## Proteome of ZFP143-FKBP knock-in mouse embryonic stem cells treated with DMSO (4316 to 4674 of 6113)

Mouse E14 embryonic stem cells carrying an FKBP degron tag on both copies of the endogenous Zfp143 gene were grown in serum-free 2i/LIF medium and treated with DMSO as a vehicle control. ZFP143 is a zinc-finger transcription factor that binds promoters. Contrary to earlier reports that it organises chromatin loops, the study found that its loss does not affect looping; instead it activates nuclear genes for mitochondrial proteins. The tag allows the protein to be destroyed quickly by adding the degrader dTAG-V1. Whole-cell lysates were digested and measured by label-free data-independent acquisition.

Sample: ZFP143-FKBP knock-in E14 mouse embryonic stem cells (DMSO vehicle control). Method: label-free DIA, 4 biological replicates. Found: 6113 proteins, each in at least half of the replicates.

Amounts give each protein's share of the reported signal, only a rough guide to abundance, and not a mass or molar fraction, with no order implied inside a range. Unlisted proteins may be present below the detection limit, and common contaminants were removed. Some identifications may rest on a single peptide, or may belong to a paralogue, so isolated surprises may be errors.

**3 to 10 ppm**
gene,description
Abcg2,Broad substrate specificity ATP-binding cassette transporter ABCG2
Abr,Active breakpoint cluster region-related protein
Actr1b,Beta-centractin
Adss1/Adss2,Adenylosuccinate synthetase isozyme 1
Agap3,"Arf-GAP with GTPase, ANK repeat and PH domain-containing protein 3"
Agpat5,1-acyl-sn-glycerol-3-phosphate acyltransferase epsilon
Ak3,"GTP:AMP phosphotransferase AK3, mitochondrial"
Akap10,"A-kinase anchor protein 10, mitochondrial"
Akap8l,A-kinase anchor protein 8-like
Alkbh7,"Alpha-ketoglutarate-dependent dioxygenase alkB homolog 7, mitochondrial"
Ambra1,Activating molecule in BECN1-regulated autophagy protein 1
Anapc16,Anaphase-promoting complex subunit 16
Ankrd28,Serine/threonine-protein phosphatase 6 regulatory ankyrin repeat subunit A
Ankrd40,Ankyrin repeat domain-containing protein 40
Ankrd54,Ankyrin repeat domain-containing protein 54
Anks1a,Ankyrin repeat and SAM domain-containing protein 1A
Ankzf1,tRNA endonuclease ANKZF1
Anxa1,Annexin A1
Anxa2,Annexin A2
Ap3m1,AP-3 complex subunit mu-1
Arhgap32,Rho GTPase-activating protein 32
Arid4b,AT-rich interactive domain-containing protein 4B
Arl6ip6,ADP-ribosylation factor-like protein 6-interacting protein 6
Arrb2,Beta-arrestin-2
Aspm,Abnormal spindle-like microcephaly-associated protein homolog
Atg3,Ubiquitin-like-conjugating enzyme ATG3
Atg4b,Cysteine protease ATG4B
Atm,Serine-protein kinase ATM
Atp2a3,Sarcoplasmic/endoplasmic reticulum calcium ATPase 3
Atp5mk,"ATP synthase F(0) complex subunit k, mitochondrial"
Atp6v1b1,"V-type proton ATPase subunit B, kidney isoform"
Atpaf1,ATP synthase mitochondrial F1 complex assembly factor 1
B3GNT2,"N-acetyllactosaminide beta-1,3-N-acetylglucosaminyltransferase 2"
Bach1,Transcription regulator protein BACH1
Baiap2,BAR/IMD domain-containing adapter protein 2
Banp,Protein BANP
Bckdk,Branched-chain alpha-ketoacid dehydrogenase kinase
Bcl9,B-cell CLL/lymphoma 9 protein
Bhmt,Betaine--homocysteine S-methyltransferase 1
Brca2,Breast cancer type 2 susceptibility protein homolog
Brcc3,Lys-63-specific deubiquitinase BRCC36
Brpf3,Bromodomain and PHD finger-containing protein 3
Bsdc1,BSD domain-containing protein 1
Bub1,Mitotic checkpoint serine/threonine-protein kinase BUB1
Bud23,18S rRNA (guanine-N(7))-methyltransferase
Cacul1,CDK2-associated and cullin domain-containing protein 1
Cadm1,Cell adhesion molecule 1
Calb2,Calretinin
Cars2,"Probable cysteine--tRNA ligase, mitochondrial"
Ccdc174,Coiled-coil domain-containing protein 174
Ccdc51,Mitochondrial potassium channel
Ccnk,Cyclin-K
Cd38,ADP-ribosyl cyclase/cyclic ADP-ribose hydrolase 1
Cd81,CD81 antigen
Cdk5rap3,CDK5 regulatory subunit-associated protein 3
Cdkn1b,Cyclin-dependent kinase inhibitor 1B
Cemip2,Cell surface hyaluronidase
Cers5,Ceramide synthase 5
Cfap298,Cilia- and flagella-associated protein 298
Cfap54,Cilia- and flagella-associated protein 54
Chm,Rab proteins geranylgeranyltransferase component A 1
Chp1,Calcineurin B homologous protein 1
Churc1,Protein Churchill
Cmc1,COX assembly mitochondrial protein homolog
Cnn2,Calponin-2
Cog6,Conserved oligomeric Golgi complex subunit 6
Cops7b,COP9 signalosome complex subunit 7b
Coq3,"Ubiquinone biosynthesis O-methyltransferase, mitochondrial"
Cpped1,Serine/threonine-protein phosphatase CPPED1
Crip2,Cysteine-rich protein 2
Ctc1,CST complex subunit CTC1
Ctps2,CTP synthase 2
Custos,Protein CUSTOS
Cxxc5,CXXC-type zinc finger protein 5
Cyth2,Cytohesin-2
Dalrd3,DALR anticodon-binding domain-containing protein 3
Dcxr,L-xylulose reductase
Ddah1,"N(G),N(G)-dimethylarginine dimethylaminohydrolase 1"
Ddias,DNA damage-induced apoptosis suppressor protein
Dennd2b,DENN domain-containing protein 2B
Dhrs13,Dehydrogenase/reductase SDR family member 13
Dlc1,Rho GTPase-activating protein 7
Dlg5,Disks large homolog 5
Dmrt1,Doublesex- and mab-3-related transcription factor 1
Dnah8,Dynein axonemal heavy chain 8
Drosha,Ribonuclease 3
Dsn1,Kinetochore-associated protein DSN1 homolog
Dtx2,Probable E3 ubiquitin-protein ligase DTX2
Dynll2,"Dynein light chain 2, cytoplasmic"
Dyrk1a,Dual specificity tyrosine-phosphorylation-regulated kinase 1A
E0CYV9,Uncharacterized protein C4orf54 homolog
Eapp,E2F-associated phosphoprotein
Edem3,ER degradation-enhancing alpha-mannosidase-like protein 3
Edrf1,Erythroid differentiation-related factor 1
Eef1akmt4-Ece2,EEF1AKMT4-ECE2 readthrough transcript protein
Ehbp1,EH domain-binding protein 1
Ehhadh,Peroxisomal bifunctional enzyme
Emb,Embigin
Epb41,Protein 4.1
Epb41l4a,Band 4.1-like protein 4A
Epn1,Epsin-1
Eps15,Epidermal growth factor receptor substrate 15
Eps8l2,Epidermal growth factor receptor kinase substrate 8-like protein 2
Eras,GTPase ERas
Espl1,Separin
Exoc5,Exocyst complex component 5
Fahd2a,"Oxaloacetate tautomerase Fahd2a, mitochondrial"
Fam111a,Serine protease FAM111A
Fbxo38,F-box only protein 38
Fbxo5,F-box only protein 5
Fdx2,"Ferredoxin-2, mitochondrial"
Fhip1b,FHF complex subunit HOOK-interacting protein 1B
Fn3krp,Ketosamine-3-kinase
Foxo3,Forkhead box protein O3
Galnt1,Polypeptide N-acetylgalactosaminyltransferase 1
Gas2l3,GAS2-like protein 3
Gdf3,Growth/differentiation factor 3
Ggt1,Glutathione hydrolase 1 proenzyme
Gkap1,G kinase-anchoring protein 1
Gng3,Guanine nucleotide-binding protein G(I)/G(S)/G(O) subunit gamma-3
Golt1b,Vesicle transport protein GOT1B
Gon4l,GON-4-like protein
Gpbp1,Vasculin
Gpd1l,Glycerol-3-phosphate dehydrogenase 1-like protein
Gpr107,Protein GPR107
Gpr108,Protein GPR108
Grb7,Growth factor receptor-bound protein 7
Grk6,G protein-coupled receptor kinase 6
Gsk3a,Glycogen synthase kinase-3 alpha
Gstm3,Glutathione S-transferase Mu 3
Gtpbp3,"5-taurinomethyluridine-[tRNA] synthase subunit GTPB3, mitochondrial"
Gtpbp6,Putative GTP-binding protein 6
Gys1,"Glycogen [starch] synthase, muscle"
Hacd2,Very-long-chain (3R)-3-hydroxyacyl-CoA dehydratase 2
Hes1,Transcription factor HES-1
Hjurp,Holliday junction recognition protein
Hmg20a,High mobility group protein 20A
Hscb,Iron-sulfur cluster co-chaperone protein HscB
Ift22,Intraflagellar transport protein 22 homolog
Ikbkg,NF-kappa-B essential modulator
Ino80c,INO80 complex subunit C
Ino80d,INO80 complex subunit D
Inpp5f,Phosphatidylinositide phosphatase SAC2
Inppl1,"Phosphatidylinositol 3,4,5-trisphosphate 5-phosphatase 2"
Ints8,Integrator complex subunit 8
Irag2,"Inositol 1,4,5-triphosphate receptor associated 2"
Itprid2,Protein ITPRID2
Itsn2,Intersectin-2
Jund,Transcription factor JunD
Kank3,KN motif and ankyrin repeat domain-containing protein 3
Kat5,Histone acetyltransferase KAT5
Kat6a,Histone acetyltransferase KAT6A
Katnb1,Katanin p80 WD40 repeat-containing subunit B1
Kdm6a,Lysine-specific demethylase 6A
Khdrbs3,"KH domain-containing, RNA-binding, signal transduction-associated protein 3"
Klf10,Krueppel-like factor 10
Kmt2a,Histone-lysine N-methyltransferase 2A
Kyat3,Kynurenine--oxoglutarate transaminase 3
Lancl1,Glutathione S-transferase LANCL1
Lars2,"Probable leucine--tRNA ligase, mitochondrial"
Lin54,Protein lin-54 homolog
Lrba,Lipopolysaccharide-responsive and beige-like anchor protein
Lrch2,Leucine-rich repeat and calponin homology domain-containing protein 2
Lrrfip2,Leucine-rich repeat flightless-interacting protein 2
Lsr,Lipolysis-stimulated lipoprotein receptor
Mafg,Transcription factor MafG
Magi3,"Membrane-associated guanylate kinase, WW and PDZ domain-containing protein 3"
Man1a2,"Mannosyl-oligosaccharide 1,2-alpha-mannosidase IB"
Map4k3,Mitogen-activated protein kinase kinase kinase kinase 3
Mapda,N6-Methyl-AMP deaminase
Mapre2,Microtubule-associated protein RP/EB family member 2
Marchf7,E3 ubiquitin-protein ligase MARCHF7
Mark3,MAP/microtubule affinity-regulating kinase 3
Mark4,MAP/microtubule affinity-regulating kinase 4
Mb21d2,Nucleotidyltransferase MB21D2
Mcu,"Calcium uniporter protein, mitochondrial"
Med11,Mediator of RNA polymerase II transcription subunit 11
Med30,Mediator of RNA polymerase II transcription subunit 30
Med9,Mediator of RNA polymerase II transcription subunit 9
Mettl13,eEF1A lysine and N-terminal methyltransferase
Mettl2,tRNA N(3)-cytidine methyltransferase METTL2
Mettl26,Methyltransferase-like 26
Mgme1,Mitochondrial genome maintenance exonuclease 1
Mib1,E3 ubiquitin-protein ligase MIB1
Minpp1,Multiple inositol polyphosphate phosphatase 1
Mlst8,Target of rapamycin complex subunit LST8
Mrpl34,Large ribosomal subunit protein bL34m
Mrrf,"Ribosome-recycling factor, mitochondrial"
Msantd4,Myb/SANT-like DNA-binding domain-containing protein 4
Msh3,DNA mismatch repair protein Msh3
Msi1/Msi2,RNA-binding protein Musashi homolog 1
Msl1,Male-specific lethal 1 homolog
Msrb2,"Methionine-R-sulfoxide reductase B2, mitochondrial"
Mtbp,Mdm2-binding protein
Mterf3,"Transcription termination factor 3, mitochondrial"
Mysm1,Deubiquitinase MYSM1
Naga,Alpha-N-acetylgalactosaminidase
Nagpa,N-acetylglucosamine-1-phosphodiester alpha-N-acetylglucosaminidase
Nanos3,Nanos homolog 3
Nbr1,Next to BRCA1 gene 1 protein
Nceh1,Neutral cholesterol ester hydrolase 1
Ncoa6,Nuclear receptor coactivator 6
Nemp1,Nuclear envelope integral membrane protein 1
Nfkb2,Nuclear factor NF-kappa-B p100 subunit
Nol4l,Nucleolar protein 4-like
Npat,Protein NPAT
Npepl1,Probable aminopeptidase NPEPL1
Nr5a2,Nuclear receptor subfamily 5 group A member 2
Nrap,Nebulin-related-anchoring protein
Nrbp1,Nuclear receptor-binding protein
Nsmce1,Non-structural maintenance of chromosomes element 1 homolog
Nt5dc1,5'-nucleotidase domain-containing protein 1
Nynrin,Protein NYNRIN
Ocrl,Inositol polyphosphate 5-phosphatase OCRL
Orc5,Origin recognition complex subunit 5
Os9,Protein OS-9
Oxr1,Oxidation resistance protein 1
P33monox,Putative monooxygenase p33MONOX
Paat,ATPase PAAT
Paip1,Polyadenylate-binding protein-interacting protein 1
Palm,Paralemmin-1
Pank2,"Pantothenate kinase 2, mitochondrial"
Pbx2,Pre-B-cell leukemia transcription factor 2
Pdcd2l,Programmed cell death protein 2-like
Pdf,"Peptide deformylase, mitochondrial"
Pet100,"Protein PET100 homolog, mitochondrial"
Pex3,Peroxisomal biogenesis factor 3
Pex6,Peroxisomal ATPase PEX6
Pik3r1,Phosphatidylinositol 3-kinase regulatory subunit alpha
Pik3r4,Phosphoinositide 3-kinase regulatory subunit 4
Pip4k2a,Phosphatidylinositol 5-phosphate 4-kinase type-2 alpha
Pithd1,PITH domain-containing protein 1
Pknox1,Homeobox protein PKNOX1
Plekha1,Pleckstrin homology domain-containing family A member 1
Plxna1,Plexin-A1
Polr2g,DNA-directed RNA polymerase II subunit RPB7
Polr3e,DNA-directed RNA polymerase III subunit RPC5
Ppm1f,Protein phosphatase 1F
Ppp1r13b/Tp53bp2,Apoptosis-stimulating of p53 protein 1
Ppp2r5c,Serine/threonine-protein phosphatase 2A 56 kDa regulatory subunit gamma isoform
Prpf18,Pre-mRNA-splicing factor 18
Psmg3,Proteasome assembly chaperone 3
R3hdm4,R3H domain-containing protein 4
Rac2,Ras-related C3 botulinum toxin substrate 2
Rad54l,DNA repair and recombination protein RAD54-like
Rag1,V(D)J recombination-activating protein 1
Rassf7,Ras association domain-containing protein 7
Rbfa,"Putative ribosome-binding factor A, mitochondrial"
Retreg3,Reticulophagy regulator 3
Rhog,Rho-related GTP-binding protein RhoG
Rhot2,Mitochondrial Rho GTPase 2
Rmdn3,Regulator of microtubule dynamics protein 3
Rnf138,E3 ubiquitin-protein ligase RNF138
Rnf31,E3 ubiquitin-protein ligase RNF31
rp9,Retinitis pigmentosa 9 protein homolog
Rpap2,Putative RNA polymerase II subunit B1 CTD phosphatase Rpap2
Rpia,Ribose-5-phosphate isomerase
Rps6kb1,Ribosomal protein S6 kinase beta-1
Rragc,Ras-related GTP-binding protein C
Rreb1,Ras-responsive element-binding protein 1
Rwdd1,RWD domain-containing protein 1
S100pbp,S100P-binding protein
Sap25,Histone deacetylase complex subunit SAP25
Sash1,SAM and SH3 domain-containing protein 1
Sbf1,Myotubularin-related protein 5
Sec11a,Signal peptidase complex catalytic subunit SEC11A
Setd6,N-lysine methyltransferase SETD6
Shcbp1,SHC SH2 domain-binding protein 1
Sin3b,Paired amphipathic helix protein Sin3b
Sipa1l1,Signal-induced proliferation-associated 1-like protein 1
Siva1,Apoptosis regulatory protein Siva
Slc25a22,Mitochondrial glutamate carrier 1
Slc6a8,Sodium- and chloride-dependent creatine transporter 1
Slfn9,Schlafen family member 9
Sorbs1,Sorbin and SH3 domain-containing protein 1
Sord,Sorbitol dehydrogenase
Spag9,C-Jun-amino-terminal kinase-interacting protein 4
Sparc,SPARC
SPMIP6,Sperm microtubule inner protein 6
Spty2d1,Protein SPT2 homolog
Stat1,Signal transducer and activator of transcription 1
Sulf2,Extracellular sulfatase Sulf-2
Sumf1,Formylglycine-generating enzyme
Sun2,SUN domain-containing protein 2
Suv39h2,Histone-lysine N-methyltransferase SUV39H2
Synj1,Synaptojanin-1
Synj2,Synaptojanin-2
Taf5,Transcription initiation factor TFIID subunit 5
Taf5l,TAF5-like RNA polymerase II p300/CBP-associated factor-associated factor 65 kDa subunit 5L
Tbc1d1,TBC1 domain family member 1
Tbc1d17,TBC1 domain family member 17
Tbc1d22a,TBC1 domain family member 22A
Tbc1d9b,TBC1 domain family member 9B
Tbcel,Tubulin-specific chaperone cofactor E-like protein
Tbrg1,Transforming growth factor beta regulator 1
Tcf7/Tcf7l1,Transcription factor 7
Tdg,G/T mismatch-specific thymine DNA glycosylase
Tent2,Poly(A) RNA polymerase GLD2
Tex2,Testis-expressed protein 2
Tex30,Testis-expressed protein 30
Thnsl1,Threonine synthase-like 1
Tmed5,Transmembrane emp24 domain-containing protein 5
Tmed8,Protein TMED8
Tmem131,Transmembrane protein 131
Tmem237,Transmembrane protein 237
Tmem258,Dolichyl-diphosphooligosaccharide--protein glycosyltransferase subunit TMEM258
Tpd52l1,Tumor protein D53
Trappc11,Trafficking protein particle complex subunit 11
Trim26,Tripartite motif-containing protein 26
Tsc22d4,TSC22 domain family protein 4
Tsen2,tRNA-splicing endonuclease subunit Sen2
Tut7,Terminal uridylyltransferase 7
Txndc15,Thioredoxin domain-containing protein 15
Ubac1,Ubiquitin-associated domain-containing protein 1
Ube3c,Ubiquitin-protein ligase E3C
Ubp1,Upstream-binding protein 1
Uimc1,BRCA1-A complex subunit RAP80
Uqcc2,Ubiquinol-cytochrome c reductase complex assembly factor 2
Uqcc5,Ubiquinol-cytochrome c reductase complex assembly factor 5
Uros,Uroporphyrinogen-III synthase
Usp28,Ubiquitin carboxyl-terminal hydrolase 28
Usp36,Ubiquitin carboxyl-terminal hydrolase 36
Usp37,Ubiquitin carboxyl-terminal hydrolase 37
Virma,Protein virilizer homolog
Vps13a,Intermembrane lipid transfer protein VPS13A
Vps35l,VPS35 endosomal protein-sorting factor-like
Vps37c,Vacuolar protein sorting-associated protein 37C
Vps45,Vacuolar protein sorting-associated protein 45
Vps51,Vacuolar protein sorting-associated protein 51 homolog
Vps53,Vacuolar protein sorting-associated protein 53 homolog
Vrk2,Serine/threonine-protein kinase VRK2
Vrk3,Serine/threonine-protein kinase VRK3
Wdr26,WD repeat-containing protein 26
Wdr83,WD repeat domain-containing protein 83
Wfs1,Wolframin
Xiap,E3 ubiquitin-protein ligase XIAP
Xpot,Exportin-T
Ypel5,Protein yippee-like 5
Zbtb44,Zinc finger and BTB domain-containing protein 44
Zc3h8,Zinc finger CCCH domain-containing protein 8
Zcchc17,Zinc finger CCHC domain-containing protein 17
Zfp30,Zinc finger protein 30
Zmat3,Zinc finger matrin-type protein 3
Zmym5,Zinc finger MYM-type protein 5
Znf143,Zinc finger protein 143
Znf24,Zinc finger protein 24
Znf263,Zinc finger protein 263
Znf280d,Zinc finger protein 280D
Znf318,Zinc finger protein 318
Znf451,E3 SUMO-protein ligase ZNF451
Znf462,Zinc finger protein 462
Znf48,Zinc finger protein 48
Znf574,Zinc finger protein 574
Znf592,Zinc finger protein 592
Znf654,Zinc finger protein 654
Znf687,Zinc finger protein 687
Znf740,Zinc finger protein 740
Zranb3,DNA annealing helicase and endonuclease ZRANB3
Zscan21,Zinc finger and SCAN domain-containing protein 21